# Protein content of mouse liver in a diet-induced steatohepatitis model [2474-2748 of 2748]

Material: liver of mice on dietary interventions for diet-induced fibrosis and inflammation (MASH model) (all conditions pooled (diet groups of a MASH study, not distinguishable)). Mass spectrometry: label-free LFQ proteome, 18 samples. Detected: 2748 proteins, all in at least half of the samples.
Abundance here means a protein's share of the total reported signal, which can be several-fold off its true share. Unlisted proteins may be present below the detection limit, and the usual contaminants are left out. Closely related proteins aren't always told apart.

rank	gene name	protein	share (ppm)	seen in
2474	Mrpl4	Large ribosomal subunit protein uL4m	21	18/18
2475	Snx12	Sorting nexin-12	21	13/18
2476	Opa3	Optic atrophy 3 protein homolog	21	10/18
2477	Wdr77	Methylosome protein WDR77	21	16/18
2478	Zfyve1	Zinc finger FYVE domain-containing protein 1	21	18/18
2479	Ogfr	Opioid growth factor receptor	21	15/18
2480	Mrpl47	Large ribosomal subunit protein uL29m	21	11/18
2481	Soat2	Sterol O-acyltransferase 2	21	12/18
2482	Brk1	Protein BRICK1	21	14/18
2483	Abcb8	Mitochondrial potassium channel ATP-binding subunit	21	16/18
2484	Cyp4f15	Cytochrome P450 CYP4F15	21	10/18
2485	Psme4	Proteasome activator complex subunit 4	21	16/18
2486	Casp7	Caspase-7	21	18/18
2487	Cpn2	Carboxypeptidase N subunit 2	21	16/18
2488	Hp1bp3	Heterochromatin protein 1-binding protein 3	21	18/18
2489	Chkb	Choline/ethanolamine kinase	21	12/18
2490	Ppfibp2	Liprin-beta-2	21	18/18
2491	Pex1	Peroxisomal ATPase PEX1	21	15/18
2492	Lamc1	Laminin subunit gamma-1	21	17/18
2493	Fdft1	Squalene synthase	21	11/18
2494	Eif2b1	Translation initiation factor eIF2B subunit alpha	20	12/18
2495	Sptb	Spectrin beta chain, erythrocytic	20	17/18
2496	Arhgef1	Rho guanine nucleotide exchange factor 1	20	14/18
2497	Tcerg1	Transcription elongation regulator 1	20	13/18
2498	Nubpl	Iron-sulfur cluster transfer protein NUBPL	20	14/18
2499	Sdf2	Stromal cell-derived factor 2	20	11/18
2500	Lrrfip2	Leucine-rich repeat flightless-interacting protein 2	20	15/18
2501	Timm29	Mitochondrial import inner membrane translocase subunit Tim29	20	13/18
2502	Ccdc124	Coiled-coil domain-containing protein 124	20	13/18
2503	Dcun1d1	DCN1-like protein 1	20	13/18
2504	Rcn1	Reticulocalbin-1	20	10/18
2505	Fam114a1	Protein Noxp20	20	13/18
2506	Lsm12	Protein LSM12	20	9/18
2507	Igfbp7	Insulin-like growth factor-binding protein 7	20	11/18
2508	Mapk9	Mitogen-activated protein kinase 9	20	13/18
2509	Prpf40a	Pre-mRNA-processing factor 40 homolog A	20	15/18
2510	Ago1/Ago3/Ago4	Protein argonaute-1	20	13/18
2511	Sat2	Thialysine N-epsilon-acetyltransferase	20	12/18
2512	Mrpl41	Large ribosomal subunit protein mL41	20	17/18
2513	Tomm22	Mitochondrial import receptor subunit TOM22 homolog	20	12/18
2514	Setd3	Actin-histidine N-methyltransferase	20	13/18
2515	U2af1	Splicing factor U2AF 35 kDa subunit	20	11/18
2516	Tmx3	Protein disulfide-isomerase TMX3	20	13/18
2517	Rap1gds1	Rap1 GTPase-GDP dissociation stimulator 1	20	11/18
2518	Glb1	Beta-galactosidase	20	11/18
2519	C4bpa	C4b-binding protein	20	13/18
2520	Slc3a2	Amino acid transporter heavy chain SLC3A2	20	14/18
2521	Plscr1	Phospholipid scramblase 1	20	11/18
2522	Eng	Endoglin	19	15/18
2523	Mrpl19	Large ribosomal subunit protein bL19m	19	17/18
2524	Mrpl39	Large ribosomal subunit protein mL39	19	14/18
2525	Acin1	Apoptotic chromatin condensation inducer in the nucleus	19	15/18
2526	Manba	Beta-mannosidase	19	14/18
2527	Rap2c	Ras-related protein Rap-2c	19	12/18
2528	Cds2	Phosphatidate cytidylyltransferase 2	19	18/18
2529	Tax1bp3	Tax1-binding protein 3	19	10/18
2530	Rbpms	RNA-binding protein with multiple splicing	19	11/18
2531	Itga5	Integrin alpha-5	19	14/18
2532	Sec61g	Protein transport protein Sec61 subunit gamma	19	12/18
2533	Lrba	Lipopolysaccharide-responsive and beige-like anchor protein	19	15/18
2534	Cox17	Cytochrome c oxidase copper chaperone	19	17/18
2535	Stab2	Stabilin-2	19	17/18
2536	Vps13c	Intermembrane lipid transfer protein VPS13C	19	17/18
2537	Vps36	Vacuolar protein-sorting-associated protein 36	19	15/18
2538	Usp15	Ubiquitin carboxyl-terminal hydrolase 15	19	17/18
2539	Tex2	Testis-expressed protein 2	19	11/18
2540	Rbms1	RNA-binding motif, single-stranded-interacting protein 1	19	10/18
2541	Mrpl46	Large ribosomal subunit protein mL46	19	14/18
2542	Niban1	Protein Niban 1	19	12/18
2543	Ltf	Lactotransferrin	19	10/18
2544	Stxbp2	Syntaxin-binding protein 2	19	13/18
2545	Clmn	Calmin	19	14/18
2546	Aifm2	Ferroptosis suppressor protein 1	19	12/18
2547	Alg2	Alpha-1,3/1,6-mannosyltransferase ALG2	19	12/18
2548	Add1	Alpha-adducin	19	18/18
2549	Dnajc7	DnaJ homolog subfamily C member 7	19	13/18
2550	Scyl2	SCY1-like protein 2	19	14/18
2551	Impa2	Inositol monophosphatase 2	18	13/18
2552	Tgtp2/Tgtp1	T-cell-specific guanine nucleotide triphosphate-binding protein 2	18	9/18
2553	Commd4	COMM domain-containing protein 4	18	13/18
2554	Pip4k2c	Phosphatidylinositol 5-phosphate 4-kinase type-2 gamma	18	11/18
2555	Rwdd1	RWD domain-containing protein 1	18	12/18
2556	Tbl1x/Tbl1xr1	F-box-like/WD repeat-containing protein TBL1X	18	12/18
2557	Gns	N-acetylglucosamine-6-sulfatase	18	11/18
2558	Smarcc2	SWI/SNF complex subunit SMARCC2	18	12/18
2559	Osbpl9	Oxysterol-binding protein-related protein 9	18	18/18
2560	Strn	Striatin	18	12/18
2561	Myh11	Myosin-11	18	16/18
2562	Serpind1	Heparin cofactor 2	18	12/18
2563	Psip1	PC4 and SFRS1-interacting protein	18	9/18
2564	Snx6	Sorting nexin-6	18	14/18
2565	Sae1	SUMO-activating enzyme subunit 1	18	15/18
2566	Mmaa	Methylmalonic aciduria type A homolog, mitochondrial	18	13/18
2567	Samd9l	Sterile alpha motif domain-containing protein 9-like	18	10/18
2568	Lamtor1	Ragulator complex protein LAMTOR1	18	10/18
2569	Myo1d	Unconventional myosin-Id	18	17/18
2570	Chpt1	Cholinephosphotransferase 1	18	9/18
2571	Htatsf1	17S U2 SnRNP complex component HTATSF1	18	13/18
2572	Hbs1l	HBS1-like protein	18	13/18
2573	Sh3glb1	Endophilin-B1	18	11/18
2574	Pla2g6	85/88 kDa calcium-independent phospholipase A2	17	11/18
2575	Cavin2	Caveolae-associated protein 2	17	17/18
2576	Oxct1	Succinyl-CoA:3-ketoacid coenzyme A transferase 1, mitochondrial	17	9/18
2577	Gnaq	Guanine nucleotide-binding protein G(q) subunit alpha	17	13/18
2578	Man2b2	Epididymis-specific alpha-mannosidase	17	9/18
2579	Jagn1	Protein jagunal homolog 1	17	9/18
2580	Pex7	Peroxisomal targeting signal 2 receptor	17	9/18
2581	Ldlr	Low-density lipoprotein receptor	17	13/18
2582	Fmo2	Dimethylaniline monooxygenase [N-oxide-forming] 2	17	9/18
2583	Mvd	Diphosphomevalonate decarboxylase	17	10/18
2584	Mrps31	Small ribosomal subunit protein mS31	17	12/18
2585	Nhlrc3	NHL repeat-containing protein 3	17	11/18
2586	Ddx23	Probable ATP-dependent RNA helicase DDX23	17	12/18
2587	Zc3h18	Zinc finger CCCH domain-containing protein 18	17	17/18
2588	Napg	Gamma-soluble NSF attachment protein	17	15/18
2589	Emilin1	EMILIN-1	17	16/18
2590	Supt16h	FACT complex subunit SPT16	17	15/18
2591	Nckap1	Nck-associated protein 1	17	12/18
2592	Os9	Protein OS-9	17	18/18
2593	Eif2ak2	Interferon-induced, double-stranded RNA-activated protein kinase	17	16/18
2594	Ssrp1	FACT complex subunit SSRP1	17	13/18
2595	Cda	Cytidine deaminase	17	9/18
2596	Ptpmt1	Phosphatidylglycerophosphatase and protein-tyrosine phosphatase 1	16	12/18
2597	Ncstn	Nicastrin	16	12/18
2598	Nags	N-acetylglutamate synthase, mitochondrial	16	12/18
2599	Cadm1	Cell adhesion molecule 1	16	10/18
2600	Baiap2	BAR/IMD domain-containing adapter protein 2	16	12/18
2601	Mprip	Myosin phosphatase Rho-interacting protein	16	11/18
2602	Nub1	NEDD8 ultimate buster 1	16	12/18
2603	Galk2	N-acetylgalactosamine kinase	16	12/18
2604	Thop1	Thimet oligopeptidase	16	9/18
2605	Itgb2	Integrin beta-2	16	13/18
2606	Dgat1	Diacylglycerol O-acyltransferase 1	16	9/18
2607	Xrcc6	X-ray repair cross-complementing protein 6	16	11/18
2608	Larp1	La-related protein 1	16	14/18
2609	Efl1	Elongation factor-like GTPase 1	15	12/18
2610	F8TZM2	Polyprotein	15	12/18
2611	Xpo7	Exportin-7	15	11/18
2612	Skic3	Superkiller complex protein 3	15	14/18
2613	Commd1	COMM domain-containing protein 1	15	14/18
2614	Scrib	Protein scribble homolog	15	14/18
2615	Msi2	RNA-binding protein Musashi homolog 2	15	11/18
2616	Oxnad1	Oxidoreductase NAD-binding domain-containing protein 1	15	14/18
2617	Dnajc13	DnaJ heat shock protein family (Hsp40) member C13	15	14/18
2618	Dctn4	Dynactin subunit 4	15	11/18
2619	Stat2	Signal transducer and activator of transcription 2	15	16/18
2620	Isca2	Iron-sulfur cluster assembly 2 homolog, mitochondrial	15	10/18
2621	Lrg1	Leucine-rich HEV glycoprotein	15	11/18
2622	Ppp4c	Serine/threonine-protein phosphatase 4 catalytic subunit	15	9/18
2623	Mecp2	Methyl-CpG-binding protein 2	15	10/18
2624	Krt19	Keratin, type I cytoskeletal 19	15	12/18
2625	Ppil1	Peptidyl-prolyl cis-trans isomerase-like 1	15	9/18
2626	Slc25a25	Mitochondrial adenyl nucleotide antiporter SLC25A25	15	13/18
2627	Hs1bp3	HCLS1-binding protein 3	15	11/18
2628	Serpina10	Protein Z-dependent protease inhibitor	14	13/18
2629	Sumo1	Small ubiquitin-related modifier 1	14	10/18
2630	Nmral1	NmrA-like family domain-containing protein 1	14	9/18
2631	Ppp2r5d	Serine/threonine-protein phosphatase 2A 56 kDa regulatory subunit	14	11/18
2632	Sphk2	Sphingosine kinase 2	14	11/18
2633	Osbpl8	Oxysterol-binding protein-related protein 8	14	13/18
2634	Pik3ap1	Phosphoinositide 3-kinase adapter protein 1	14	11/18
2635	Acot3	Acyl-coenzyme A thioesterase 3	14	9/18
2636	Epn1	Epsin-1	14	10/18
2637	Kank2	KN motif and ankyrin repeat domain-containing protein 2	14	15/18
2638	Mtor	Serine/threonine-protein kinase mTOR	14	13/18
2639	Ptpn1	Tyrosine-protein phosphatase non-receptor type 1	14	9/18
2640	Gm12250	Interferon-gamma-inducible GTPase 10	14	10/18
2641	Camk2d	Calcium/calmodulin-dependent protein kinase type II subunit delta	14	12/18
2642	Dhrs7l	Dehydrogenase/reductase 7 like 1	14	13/18
2643	Elac2	Zinc phosphodiesterase ELAC protein 2	14	16/18
2644	Chd4	Chromodomain-helicase-DNA-binding protein 4	14	11/18
2645	Serpinb6b	NK13	14	10/18
2646	Afm	Afamin	14	15/18
2647	Mipep	Mitochondrial intermediate peptidase	14	14/18
2648	Hint3	Adenosine 5'-monophosphoramidase HINT3	14	9/18
2649	Larp4b	La-related protein 4B	14	16/18
2650	C8b	Complement component C8 beta chain	14	12/18
2651	Bin2	Bridging integrator 2	14	10/18
2652	Tysnd1	Peroxisomal leader peptide-processing protease	14	12/18
2653	Mlx	Max-like protein X	14	13/18
2654	Tmlhe	Trimethyllysine dioxygenase, mitochondrial	13	12/18
2655	Phka2	Phosphorylase b kinase regulatory subunit alpha, liver isoform	13	11/18
2656	Ubqln2	Ubiquilin-2	13	9/18
2657	Tomm34	Mitochondrial import receptor subunit TOM34	13	14/18
2658	Enpp4	Bis(5'-adenosyl)-triphosphatase enpp4	13	12/18
2659	Dnajb1	DnaJ homolog subfamily B member 1	13	10/18
2660	Pkp2	Plakophilin-2	13	10/18
2661	Tor1aip1	Torsin-1A-interacting protein 1	13	10/18
2662	Arfgef2	Brefeldin A-inhibited guanine nucleotide-exchange protein 2	13	11/18
2663	Uck1	Uridine-cytidine kinase 1	13	10/18
2664	Spta1	Spectrin alpha chain, erythrocytic 1	13	12/18
2665	Mfn2	Mitofusin-2	13	9/18
2666	Cd1d1/Cd1d2	Antigen-presenting glycoprotein CD1d1	13	9/18
2667	Ppat	Amidophosphoribosyltransferase	12	10/18
2668	Tfr2	Transferrin receptor protein 2	12	12/18
2669	Bcs1l	Mitochondrial chaperone BCS1	12	14/18
2670	Septin4	Septin-4	12	10/18
2671	Hpn	Serine protease hepsin	12	14/18
2672	Basp1	Brain acid soluble protein 1	12	13/18
2673	Pex6	Peroxisomal ATPase PEX6	12	10/18
2674	Nup205	Nucleoporin 205	12	15/18
2675	Ccdc90b	Coiled-coil domain-containing protein 90B, mitochondrial	12	9/18
2676	Washc4	WASH complex subunit 4	12	14/18
2677	Lss	Lanosterol synthase	12	9/18
2678	Cdk5	Cyclin-dependent kinase 5	12	10/18
2679	Gmfg	Glia maturation factor gamma	12	9/18
2680	Fgl1	Fibrinogen-like protein 1	12	11/18
2681	Nek7	Serine/threonine-protein kinase Nek7	12	11/18
2682	Dsg2	Desmoglein-2	12	10/18
2683	Hnf4a	Hepatocyte nuclear factor 4-alpha	12	12/18
2684	Srrm2	Serine/arginine repetitive matrix protein 2	12	17/18
2685	Pcnp	PEST proteolytic signal-containing nuclear protein	12	10/18
2686	Thbs1	Thrombospondin-1	11	11/18
2687	Oasl1	2'-5'-oligoadenylate synthase-like protein 1	11	11/18
2688	Myo1e	Unconventional myosin-Ie	11	13/18
2689	Wasf2	Actin-binding protein WASF2	11	9/18
2690	Nudt16	U8 snoRNA-decapping enzyme	11	9/18
2691	Map7	Ensconsin	11	15/18
2692	Pfkm	ATP-dependent 6-phosphofructokinase, muscle type	11	10/18
2693	Yes1/Src/Fyn	Tyrosine-protein kinase Yes	11	11/18
2694	Faf1	FAS-associated factor 1	11	12/18
2695	Prpf4	U4/U6 small nuclear ribonucleoprotein Prp4	11	11/18
2696	Cfhr4	Complement factor H-related 4	11	9/18
2697	Thoc7	THO complex subunit 7 homolog	11	10/18
2698	Larp4	La-related protein 4	11	9/18
2699	Lgalsl	Galectin-related protein	10	11/18
2700	Selenop	Selenoprotein P	10	11/18
2701	Arl6ip5	PRA1 family protein 3	10	11/18
2702	Thumpd1	THUMP domain-containing protein 1	10	9/18
2703	Abca8b	ABC-type organic anion transporter ABCA8B	10	11/18
2704	Scamp1	Secretory carrier-associated membrane protein 1	10	9/18
2705	Lsr	Lipolysis-stimulated lipoprotein receptor	10	12/18
2706	Triap1	TP53-regulated inhibitor of apoptosis 1	10	10/18
2707	Hk1	Hexokinase-1	9.8	13/18
2708	Akt1s1	Proline-rich AKT1 substrate 1	9.6	10/18
2709	Ptprc	Receptor-type tyrosine-protein phosphatase C	9.6	9/18
2710	Ctps2	CTP synthase 2	9.5	9/18
2711	Commd8	COMM domain-containing protein 8	9.4	11/18
2712	Ezr	Ezrin	9.4	9/18
2713	Arih1	E3 ubiquitin-protein ligase ARIH1	8.9	9/18
2714	Eif4g3	Eukaryotic translation initiation factor 4 gamma 3	8.8	9/18
2715	Rnf5	E3 ubiquitin-protein ligase RNF5	8.8	13/18
2716	Ada	Adenosine deaminase	8.4	9/18
2717	Slc29a1	Equilibrative nucleoside transporter 1	8.3	10/18
2718	Nid1	Nidogen-1	8.1	9/18
2719	Myef2	Myelin expression factor 2	8	9/18
2720	Atxn2l	Ataxin-2-like protein	8	9/18
2721	Rras2	Ras-related protein R-Ras2	7.9	9/18
2722	Enpp3	Ectonucleotide pyrophosphatase/phosphodiesterase family member 3	7.7	9/18
2723	Rp2	Protein XRP2	7.6	9/18
2724	Ppih	Peptidyl-prolyl cis-trans isomerase H	7.5	10/18
2725	Mrpl9	Large ribosomal subunit protein bL9m	7.5	9/18
2726	Cyp7a1	Cytochrome P450 7A1	7.3	10/18
2727	Polr2b	DNA-directed RNA polymerase II subunit RPB2	7.3	10/18
2728	Parp12	Protein mono-ADP-ribosyltransferase PARP12	7.2	12/18
2729	Plvap	Plasmalemma vesicle-associated protein	7.2	10/18
2730	Xrcc5	X-ray repair cross-complementing protein 5	7.2	9/18
2731	Nucb2	Nucleobindin-2	6.8	11/18
2732	Mrpl20	Large ribosomal subunit protein bL20m	6.8	9/18
2733	Txlng	Gamma-taxilin	6.4	12/18
2734	Rad21	Double-strand-break repair protein rad21 homolog	6.4	13/18
2735	Dnajc2	DnaJ homolog subfamily C member 2	6.1	9/18
2736	Nrbp1	Nuclear receptor-binding protein	5.8	10/18
2737	Lamb2	Laminin subunit beta-2	5.6	11/18
2738	Slc4a1ap	Slc4a1ap protein	5.6	16/18
2739	Bcam	Basal cell adhesion molecule	5.3	11/18
2740	Bud31	Protein BUD31 homolog	5.1	9/18
2741	Prrc2a	Protein PRRC2A	4.8	11/18
2742	Saa1	Serum amyloid A-1 protein	4.8	10/18
2743	Vps18	Vacuolar protein sorting-associated protein 18 homolog	4.8	12/18
2744	Dock1	Dedicator of cytokinesis protein 1	4.5	9/18
2745	Tgoln1/Tgoln2	Trans-Golgi network integral membrane protein 1	3.4	9/18
2746	Zc3h4	Zinc finger CCCH domain-containing protein 4	3.4	11/18
2747	Pygm	Glycogen phosphorylase, muscle form	3.1	10/18
2748	Nfx1	Transcriptional repressor NF-X1	2.3	12/18